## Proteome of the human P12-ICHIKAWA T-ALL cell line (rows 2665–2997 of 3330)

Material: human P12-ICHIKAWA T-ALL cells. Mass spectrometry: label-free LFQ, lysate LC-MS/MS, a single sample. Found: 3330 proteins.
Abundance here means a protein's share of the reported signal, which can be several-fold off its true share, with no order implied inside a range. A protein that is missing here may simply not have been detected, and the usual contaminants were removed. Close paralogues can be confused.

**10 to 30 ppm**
AP2-associated protein kinase 1 (AAK1) [Q2M2I8]; Arf-GAP with coiled-coil, ANK repeat and PH domain-containing protein 2 (ACAP2) [Q15057]; RAC-beta serine/threonine-protein kinase (AKT2/AKT3) [P31751]; Dolichyl-phosphate beta-glucosyltransferase (ALG5) [Q9Y673]; Ankyrin repeat domain-containing protein 17 (ANKRD17) [O75179]; MICOS complex subunit MIC26 (APOO) [Q9BUR5]; Probable bifunctional dTTP/UTP pyrophosphatase/methyltransferase protein (ASMTL) [O95671]; Aurora kinase A (AURKA) [O14965]; Mitotic checkpoint serine/threonine-protein kinase BUB1 (BUB1) [O43683]; Mitotic checkpoint serine/threonine-protein kinase BUB1 beta (BUB1B) [O60566]; BUD13 homolog (BUD13) [Q9BRD0]; Calcium/calmodulin-dependent protein kinase type II subunit delta (CAMK2D) [Q13557]; Calcium/calmodulin-dependent protein kinase type IV (CAMK4) [Q16566]; Caspase-7 (CASP7) [P55210]; Coiled-coil and C2 domain-containing protein 1A (CC2D1A) [Q6P1N0]; Coiled-coil domain-containing protein 97 (CCDC97) [Q96F63].
G2/mitotic-specific cyclin-B1 (CCNB1) [P14635]; Cyclin-T1 (CCNT1) [O60563]; T-cell differentiation antigen CD6 (CD6) [P30203]; Cell division cycle protein 16 homolog (CDC16) [Q13042]; Cell division cycle-associated protein 2 (CDCA2) [Q69YH5]; Cyclin-dependent kinase 12 (CDK12) [Q9NYV4]; Centrosomal protein 43 (CEP43) [O95684]; Protein CMSS1 (CMSS1) [Q9BQ75]; Cytokine receptor-like factor 3 (CRLF3) [Q8IUI8]; Cathepsin W (CTSW) [P56202]; Protein CUSTOS (CUSTOS) [Q96C57]; Copper homeostasis protein cutC homolog (CUTC) [Q9NTM9]; Lipoamide acyltransferase component of branched-chain alpha-keto acid dehydrogenase complex, mitochondrial (DBT) [P11182]; ATP-dependent RNA helicase DHX29 (DHX29) [Q7Z478]; DNA methyltransferase 1-associated protein 1 (DMAP1) [Q9NPF5]; DnaJ homolog subfamily C member 5 (DNAJC5) [Q9H3Z4].
DNA (cytosine-5)-methyltransferase 3B (DNMT3B) [Q9UBC3]; Developmentally-regulated GTP-binding protein 2 (DRG2) [P55039]; Eukaryotic translation initiation factor 4E-binding protein 2 (EIF4EBP2) [Q13542]; EARP and GARP complex-interacting protein 1 (EIPR1) [Q53HC9]; Elongin-A (ELOA) [Q14241]; GTPase Era, mitochondrial (ERAL1) [O75616]; Exocyst complex component 5 (EXOC5) [O00471]; Protein phosphatase EYA3 (EYA3) [Q99504]; Protein FAM114A2 (FAM114A2) [Q9NRY5]; Acidic fibroblast growth factor intracellular-binding protein (FIBP) [O43427]; Mitochondrial fission 1 protein (FIS1) [Q9Y3D6]; Gamma-aminobutyric acid receptor-associated protein-like 2 (GABARAPL2/GABARAPL1) [P60520]; GA-binding protein subunit beta-1 (GABPB1) [Q06547]; Cyclin-G-associated kinase (GAK) [O14976]; N-acetylgalactosaminyltransferase 7 (GALNT7) [Q86SF2]; DNA replication complex GINS protein PSF2 (GINS2) [Q9Y248].
Glomulin (GLMN) [Q92990]; Geminin (GMNN) [O75496]; Mannose-1-phosphate guanylyltransferase catalytic subunit beta (GMPPB) [Q9Y5P6]; Golgin subfamily B member 1 (GOLGB1) [Q14789]; GPALPP motifs-containing protein 1 (GPALPP1) [Q8IXQ4]; Glutathione peroxidase 1 (GPX1) [P07203]; Glutathione peroxidase 7 (GPX7) [Q96SL4]; GRIP1-associated protein 1 (GRIPAP1) [Q4V328]; Glutathione S-transferase Mu 2 (GSTM2/GSTM4) [P28161]; Transcription initiation factor IIE subunit beta (GTF2E2) [P29084]; General transcription factor 3C polypeptide 2 (GTF3C2) [Q8WUA4]; Histidine--tRNA ligase, mitochondrial (HARS2) [P49590]; Holocytochrome c-type synthase (HCCS) [P53701]; Histone deacetylase 3 (HDAC3) [O15379]; Histone deacetylase 4 (HDAC4/HDAC5) [P56524]; Porphobilinogen deaminase (HMBS) [P08397].
Hydroxymethylglutaryl-CoA lyase, mitochondrial (HMGCL) [P35914]; Heparan sulfate 2-O-sulfotransferase 1 (HS2ST1) [Q7LGA3]; Inactive hydroxysteroid dehydrogenase-like protein 1 (HSDL1) [Q3SXM5]; NF-kappa-B essential modulator (IKBKG) [Q9Y6K9]; Integrator complex subunit 14 (INTS14) [Q96SY0]; Integrator complex subunit 7 (INTS7) [Q9NVH2]; Interleukin-1 receptor-associated kinase 4 (IRAK4) [Q9NWZ3]; Lysine-specific demethylase 2A (KDM2A) [Q9Y2K7]; Uncharacterized protein KIAA1143 (KIAA1143) [Q96AT1]; Kinesin-like protein KIF20A (KIF20A) [O95235]; KIF-binding protein (KIFBP) [Q96EK5]; La-related protein 4B (LARP4B) [Q92615]; Linker for activation of T-cells family member 1 (LAT) [O43561]; LEM domain-containing protein 2 (LEMD2) [Q8NC56]; LIM domain-containing protein 1 (LIMD1) [Q9UGP4]; Large subunit GTPase 1 homolog (LSG1) [Q9H089].
Serine/threonine-protein kinase MARK2 (MARK2) [Q7KZI7]; Mitochondrial antiviral-signaling protein (MAVS) [Q7Z434]; Protein max (MAX) [P61244]; Magnesium-dependent phosphatase 1 (MDP1) [Q86V88]; Methyl-CpG-binding protein 2 (MECP2) [P51608]; Mediator of RNA polymerase II transcription subunit 12 (MED12/MED12L) [Q93074]; Mediator of RNA polymerase II transcription subunit 14 (MED14) [O60244]; Mediator of RNA polymerase II transcription subunit 23 (MED23) [Q9ULK4]; Mediator of RNA polymerase II transcription subunit 4 (MED4) [Q9NPJ6]; Menin (MEN1) [O00255]; tRNA (guanine-N(7)-)-methyltransferase (METTL1) [Q9UBP6]; Multiple myeloma tumor-associated protein 2 (MMTAG2) [Q9BU76]; MORC family CW-type zinc finger protein 3 (MORC3) [Q14149]; Large ribosomal subunit protein mL38 (MRPL38) [Q96DV4]; Large ribosomal subunit protein bL9m (MRPL9) [Q9BYD2]; Serine/threonine-protein kinase mTOR (MTOR) [P42345].
Probable N-acetyltransferase 14 (NAT14) [Q8WUY8]; Condensin-2 complex subunit G2 (NCAPG2) [Q86XI2]; Nicastrin (NCSTN) [Q92542]; Nucleoporin NDC1 (NDC1) [Q9BTX1]; NADH dehydrogenase [ubiquinone] 1 alpha subcomplex assembly factor 3 (NDUFAF3) [Q9BU61]; Negative elongation factor B (NELFB) [Q8WX92]; Nuclear factor of activated T-cells, cytoplasmic 3 (NFATC3) [Q12968]; NF-kappa-B-activating protein (NKAP/NKAPL) [Q8N5F7]; RNA-binding protein NOB1 (NOB1) [Q9ULX3]; Cytosolic 5'-nucleotidase 3A (NT5C3A) [Q9H0P0]; 5'-nucleotidase domain-containing protein 1 (NT5DC1) [Q5TFE4]; Nuclear ubiquitous casein and cyclin-dependent kinase substrate 1 (NUCKS1) [Q9H1E3]; NudC domain-containing protein 3 (NUDCD3) [Q8IVD9]; Nuclear valosin-containing protein-like (NVL) [O15381]; Overexpressed in colon carcinoma 1 protein (OCC1) [Q8TAD7]; p21-activated protein kinase-interacting protein 1 (PAK1IP1) [Q9NWT1].
Pyruvate carboxylase, mitochondrial (PC) [P11498]; Pyridoxal kinase (PDXK) [O00764]; Phosphatidylinositol 4-kinase alpha (PI4KA/PI4KAP2) [P42356]; 5'-3' exonuclease PLD3 (PLD3) [Q8IV08]; Serine/threonine-protein kinase PLK1 (PLK1) [P53350]; Phosphomevalonate kinase (PMVK) [Q15126]; DNA-directed RNA polymerase I subunit RPA2 (POLR1B) [Q9H9Y6]; Serine/threonine-protein phosphatase 2A 56 kDa regulatory subunit gamma isoform (PPP2R5C) [Q13362]; Protein kinase C theta type (PRKCQ) [Q04759]; Proteasome assembly chaperone 4 (PSMG4) [Q5JS54]; Ras-related protein Rab-8B (RAB8B/RAB15) [Q92930]; Probable RNA-binding protein 19 (RBM19) [Q9Y4C8]; RNA-binding protein 7 (RBM7) [Q9Y580]; Mitochondrial Rho GTPase 2 (RHOT2) [Q8IXI1]; 2-iminobutanoate/2-iminopropanoate deaminase (RIDA) [P52758]; RAB7A-interacting MON1-CCZ1 complex subunit 1 (RIMOC1) [A6NDU8].
Ribosomal oxygenase 1 (RIOX1) [Q9H6W3]; Ribosomal oxygenase 2 (RIOX2) [Q8IUF8]; E3 ubiquitin-protein ligase RNF138 (RNF138) [Q8WVD3]; E3 ubiquitin-protein ligase RNF181 (RNF181) [Q9P0P0]; RING finger protein 214 (RNF214) [Q8ND24]; Rho-associated protein kinase 1 (ROCK1) [Q13464]; Active regulator of SIRT1 (RPS19BP1) [Q86WX3]; Ribosomal protein S6 kinase alpha-1 (RPS6KA1) [Q15418]; Ras-related GTP-binding protein C (RRAGC/RRAGD) [Q9HB90]; Ribosomal RNA-processing protein 8 (RRP8) [O43159]; Lysine-specific demethylase RSBN1L (RSBN1L) [Q6PCB5]; SAM domain-containing protein SAMSN-1 (SAMSN1/SASH1) [Q9NSI8]; Histone deacetylase complex subunit SAP130 (SAP130) [Q9H0E3]; DNA-binding protein SATB1 (SATB1/SATB2) [Q01826]; Selenoprotein F (SELENOF) [O60613]; Actin-histidine N-methyltransferase (SETD3) [Q86TU7].
Splicing factor, suppressor of white-apricot homolog (SFSWAP) [Q12872]; Apoptosis regulatory protein Siva (SIVA1) [O15304]; Spindle and kinetochore-associated protein 3 (SKA3) [Q8IX90]; Histone RNA hairpin-binding protein (SLBP) [Q14493]; Structural maintenance of chromosomes protein 5 (SMC5) [Q8IY18]; Protein-lysine N-trimethyltransferase SMYD5 (SMYD5) [Q6GMV2]; Sterol O-acyltransferase 1 (SOAT1) [P35610]; Superoxide dismutase [Mn], mitochondrial (SOD2) [P04179]; Spindlin-1 (SPIN1/SPIN3) [Q9Y657]; Striatin-4 (STRN4) [Q9NRL3]; Syntaxin-12 (STX12) [Q86Y82]; Syntaxin-7 (STX7) [O15400]; SURP and G-patch domain-containing protein 1 (SUGP1) [Q8IWZ8]; Pre-mRNA-splicing factor SYF2 (SYF2) [O95926]; Nesprin-2 (SYNE2) [Q8WXH0]; Synergin gamma (SYNRG) [Q9UMZ2].
Transcription initiation factor TFIID subunit 5 (TAF5) [Q15542]; TBC1 domain family member 10B (TBC1D10B) [Q4KMP7]; TBC1 domain family member 5 (TBC1D5) [Q92609]; Transcription factor E2-alpha (TCF3) [P15923]; Tyrosyl-DNA phosphodiesterase 2 (TDP2) [O95551]; Protein timeless homolog (TIMELESS) [Q9UNS1]; Putative divalent cation/proton antiporter TMEM165 (TMEM165) [Q9HC07]; Transmembrane protein 209 (TMEM209) [Q96SK2]; 182 kDa tankyrase-1-binding protein (TNKS1BP1) [Q9C0C2]; Toll-interacting protein (TOLLIP) [Q9H0E2]; Translocating chain-associated membrane protein 1 (TRAM1) [Q15629]; Trafficking protein particle complex subunit 1 (TRAPPC1) [Q9Y5R8]; Trafficking protein particle complex subunit 8 (TRAPPC8) [Q9Y2L5]; TP53-regulated inhibitor of apoptosis 1 (TRIAP1) [O43715]; TELO2-interacting protein 1 homolog (TTI1) [O43156]; Ubiquitin-associated and SH3 domain-containing protein A (UBASH3A) [P57075].
Nucleolar pre-ribosomal-associated protein 1 (URB1) [O60287]; Ubiquitin carboxyl-terminal hydrolase 19 (USP19) [O94966]; Ubiquitin carboxyl-terminal hydrolase 36 (USP36) [Q9P275]; Small subunit processome component 20 homolog (UTP20) [O75691]; U3 small nucleolar RNA-associated protein 25 homolog (UTP25) [Q68CQ4]; Vesicle-associated membrane protein 7 (VAMP7) [P51809]; Guanine nucleotide exchange factor VAV3 (VAV3) [Q9UKW4]; Vacuolar protein-sorting-associated protein 25 (VPS25) [Q9BRG1]; Wings apart-like protein homolog (WAPL) [Q7Z5K2]; WASH complex subunit 2A (WASHC2A/WASHC2C) [Q641Q2]; WD repeat domain phosphoinositide-interacting protein 2 (WIPI2) [Q9Y4P8]; Protein YIPF3 (YIPF3) [Q9GZM5]; Zinc finger C3HC-type protein 1 (ZC3HC1) [Q86WB0]; E3 ubiquitin-protein ligase ZFP91 (ZFP91) [Q96JP5]; Zinc finger MYM-type protein 4 (ZMYM4) [Q5VZL5].

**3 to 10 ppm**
BRISC complex subunit Abraxas 2 (ABRAXAS2) [Q15018]; Acetyl-coenzyme A synthetase 2-like, mitochondrial (ACSS1) [Q9NUB1]; Anoctamin-6 (ANO6) [Q4KMQ2]; MICOS complex subunit MIC27 (APOOL) [Q6UXV4]; E3 ubiquitin-protein ligase ARIH2 (ARIH2) [O95376]; Armadillo repeat-containing protein 8 (ARMC8) [Q8IUR7]; Atlastin-2 (ATL2) [Q8NHH9]; Calcium-transporting ATPase type 2C member 1 (ATP2C1) [P98194]; B-cell lymphoma/leukemia 10 (BCL10) [O95999]; Bcl-2-like protein 1 (BCL2L1) [Q07817]; Golgi-resident adenosine 3',5'-bisphosphate 3'-phosphatase (BPNT2) [Q9NX62]; BRI3-binding protein (BRI3BP/ARHGEF17) [Q8WY22]; UPF0696 protein C11orf68 (C11orf68) [Q9H3H3]; Protein C10 (C12orf57) [Q99622]; Capping protein, Arp2/3 and myosin-I linker protein 2 (CARMIL2) [Q6F5E8]; Mitochondrial potassium channel (CCDC51) [Q96ER9]; Vacuolar fusion protein CCZ1 homolog (CCZ1/CCZ1B) [P86791]; CD320 antigen (CD320) [Q9NPF0]; Translation initiation factor eIF2 assembly protein (CDC123) [O75794]; Phosphatidate cytidylyltransferase 2 (CDS2) [O95674]; Centrin-2 (CETN2/CETN1) [P41208]; Cleavage and polyadenylation specificity factor subunit 4 (CPSF4/CPSF4L) [O95639]; Homeobox protein cut-like 1 (CUX1) [P39880]; DET1- and DDB1-associated protein 1 (DDA1) [Q9BW61]; DENN domain-containing protein 2D (DENND2D) [Q9H6A0]; Derlin-1 (DERL1) [Q9BUN8]; Diacylglycerol kinase epsilon (DGKE) [P52429]; Diacylglycerol kinase zeta (DGKZ/DGKI) [Q13574]; D-glutamate cyclase, mitochondrial (DGLUCY) [Q7Z3D6]; Histone acetyltransferase p300 (EP300) [Q09472].
Transcription factor ETV6 (ETV6) [P41212]; FAST kinase domain-containing protein 5, mitochondrial (FASTKD5) [Q7L8L6]; rRNA-processing protein FCF1 homolog (FCF1) [Q9Y324]; Protein farnesyltransferase subunit beta (FNTB) [P49356]; UAP56-interacting factor (FYTTD1) [Q96QD9]; Glutamine amidotransferase-like class 1 domain-containing protein 1 (GATD1) [Q8NB37]; Gasdermin-D (GSDMD) [P57764]; Transcription initiation factor IIA subunit 1 (GTF2A1) [P52655]; Transcription factor IIIA (GTF3A) [Q92664]; Histone H1.0 (H1-0) [P07305]; Probable E3 ubiquitin-protein ligase HERC4 (HERC4) [Q5GLZ8]; HLA class I histocompatibility antigen, C alpha chain (HLA-C) [P10321]; HLA class I histocompatibility antigen, alpha chain E (HLA-E) [P13747]; Hyaluronan mediated motility receptor (HMMR) [O75330]; Protein Hook homolog 3 (HOOK3) [Q86VS8]; 4-hydroxyphenylpyruvate dioxygenase-like protein (HPDL) [Q96IR7]; (3R)-3-hydroxyacyl-CoA dehydrogenase (HSD17B8) [Q92506]; Heat shock factor protein 1 (HSF1/HSF2/HSF4) [Q00613]; Huntingtin (HTT) [P42858]; Integrator complex subunit 11 (INTS11) [Q5TA45]; KH homology domain-containing protein 4 (KHDC4) [Q7Z7F0]; Lysine-rich nucleolar protein 1 (KNOP1) [Q1ED39]; Inner nuclear membrane protein Man1 (LEMD3) [Q9Y2U8]; Lysophospholipase-like protein 1 (LYPLAL1) [Q5VWZ2]; Mitogen-activated protein kinase kinase kinase 7 (MAP3K7) [O43318]; Malonyl-CoA-acyl carrier protein transacylase, mitochondrial (MCAT) [Q8IVS2]; Chromatin modification-related protein MEAF6 (MEAF6) [Q9HAF1]; Mediator of RNA polymerase II transcription subunit 1 (MED1) [Q15648]; Mediator of RNA polymerase II transcription subunit 17 (MED17) [Q9NVC6]; Mediator of RNA polymerase II transcription subunit 25 (MED25) [Q71SY5].
Mediator of RNA polymerase II transcription subunit 29 (MED29) [Q9NX70]; eEF1A lysine and N-terminal methyltransferase (METTL13) [Q8N6R0]; MICOS complex subunit MIC13 (MICOS13) [Q5XKP0]; Mitochondrial intermediate peptidase (MIPEP) [Q99797]; Large ribosomal subunit protein uL18m (MRPL18) [Q9H0U6]; Large ribosomal subunit protein uL23m (MRPL23) [Q16540]; Large ribosomal subunit protein mL48 (MRPL48) [Q96GC5]; Small ribosomal subunit protein mS26 (MRPS26) [Q9BYN8]; Small ribosomal subunit protein bS6m (MRPS6) [P82932]; Phosphatidylinositol-3-phosphate phosphatase MTMR1 (MTMR1) [Q13613]; Diphosphomevalonate decarboxylase (MVD) [P53602]; Asparaginyl-tRNA synthetase (NARS2) [Q96I59]; NBAS subunit of NRZ tethering complex (NBAS) [A2RRP1]; NADH dehydrogenase [ubiquinone] 1 beta subcomplex subunit 5, mitochondrial (NDUFB5) [O43674]; NADH dehydrogenase [ubiquinone] 1 beta subcomplex subunit 7 (NDUFB7) [P17568]; Nucleolus and neural progenitor protein (NEPRO) [Q6NW34]; Cysteine desulfurase (NFS1) [Q9Y697]; Ninjurin-2 (NINJ2) [Q9NZG7]; Nuclear receptor 2C2-associated protein (NR2C2AP) [Q86WQ0]; Nurim (NRM) [Q8IXM6]; Histone-lysine N-methyltransferase NSD3 (NSD3) [Q9BZ95]; 28S rRNA (cytosine-C(5))-methyltransferase (NSUN5/NSUN5P2/NSUN5P1) [Q96P11]; NEDD8 ultimate buster 1 (NUB1) [Q9Y5A7]; Protein O-GlcNAcase (OGA) [O60502]; Origin recognition complex subunit 3 (ORC3) [Q9UBD5]; Poly(ADP-ribose) glycohydrolase (PARG) [Q86W56]; mRNA (2'-O-methyladenosine-N(6)-)-methyltransferase (PCIF1) [Q9H4Z3]; GPI-anchor transamidase (PIGK) [Q92643]; Phosphomannomutase 2 (PMM2) [O15305]; DNA-directed RNA polymerase I subunit RPA12 (POLR1H) [Q9P1U0].
DNA-directed RNA polymerase, mitochondrial (POLRMT) [O00411]; Inositol hexakisphosphate and diphosphoinositol-pentakisphosphate kinase 2 (PPIP5K2/PPIP5K1) [O43314]; 5'-AMP-activated protein kinase subunit gamma-1 (PRKAG1) [P54619]; Rab GTPase-activating protein 1 (RABGAP1/RABGAP1L) [Q9Y3P9]; Geranylgeranyl transferase type-2 subunit beta (RABGGTB) [P53611]; RAF proto-oncogene serine/threonine-protein kinase (RAF1) [P04049]; RNA guanine-N7 methyltransferase activating subunit (RAMAC) [Q9BTL3]; Rap1 GTPase-activating protein 2 (RAP1GAP2/RAP1GAP) [Q684P5]; Ras-related protein Rap-2b (RAP2B/RAP2A) [P61225]; RNA-binding protein 12B (RBM12B) [Q8IXT5]; RNA-binding motif, single-stranded-interacting protein 1 (RBMS1/RBMS3) [P29558]; DNA-binding protein REPIN1 (REPIN1) [Q9BWE0]; E3 ubiquitin-protein ligase RING1 (RING1) [Q06587]; Ribonuclease T2 (RNASET2) [O00584]; E3 ubiquitin-protein ligase RNF113A (RNF113A/RNF113B) [O15541]; Regulatory-associated protein of mTOR (RPTOR) [Q8N122]; Histone deacetylase complex subunit SAP30 (SAP30) [O75446]; Splicing factor, arginine/serine-rich 19 (SCAF1) [Q9H7N4]; Protein sel-1 homolog 1 (SEL1L) [Q9UBV2]; Histone-lysine N-methyltransferase SETD1A (SETD1A/SETD1B) [O15047]; Endophilin-A2 (SH3GL1/SH3GL2) [Q99961]; SKA complex subunit 1 (SKA1) [Q96BD8]; Solute carrier family 12 member 2 (SLC12A2) [P55011]; SLC35A4 upstream open reading frame protein (SLC35A4) [L0R6Q1]; Nonsense-mediated mRNA decay factor SMG9 (SMG9) [Q9H0W8]; SNARE-associated protein Snapin (SNAPIN) [O95295]; Sortilin (SORT1) [Q99523]; Msx2-interacting protein (SPEN) [Q96T58]; Serine/threonine-protein kinase 17B (STK17B) [O94768]; Striatin-interacting protein 1 (STRIP1/STRIP2) [Q5VSL9].
Succinate--CoA ligase [GDP-forming] subunit beta, mitochondrial (SUCLG2) [Q96I99]; Inactive C-alpha-formylglycine-generating enzyme 2 (SUMF2) [Q8NBJ7]; Transforming acidic coiled-coil-containing protein 1 (TACC1) [O75410]; Deoxyribonuclease TATDN1 (TATDN1) [Q6P1N9]; Transcription factor AP-4 (TFAP4) [Q01664]; Protein THEM6 (THEM6) [Q8WUY1]; Serine/threonine-protein kinase tousled-like 1 (TLK1) [Q9UKI8]; Transmembrane protein 214 (TMEM214) [Q6NUQ4]; Tumor necrosis factor alpha-induced protein 8 (TNFAIP8) [O95379]; tRNA (adenine(58)-N(1))-methyltransferase catalytic subunit TRMT61A (TRMT61A) [Q96FX7]; tRNA-splicing endonuclease subunit Sen34 (TSEN34) [Q9BSV6]; U5 small nuclear ribonucleoprotein TSSC4 (TSSC4) [Q9Y5U2]; Ubiquitin-conjugating enzyme E2 Z (UBE2Z) [Q9H832]; Unhealthy ribosome biogenesis protein 2 homolog (URB2) [Q14146]; Unconventional prefoldin RPB5 interactor 1 (URI1) [O94763]; Probable U3 small nucleolar RNA-associated protein 11 (UTP11) [Q9Y3A2]; Deubiquitinating protein VCPIP1 (VCPIP1) [Q96JH7]; WW domain-containing adapter protein with coiled-coil (WAC) [Q9BTA9]; WD repeat-containing protein 44 (WDR44) [Q5JSH3]; WD repeat-containing protein 62 (WDR62) [O43379]; Exportin-6 (XPO6) [Q96QU8]; Zinc finger CCCH domain-containing protein 13 (ZC3H13) [Q5T200].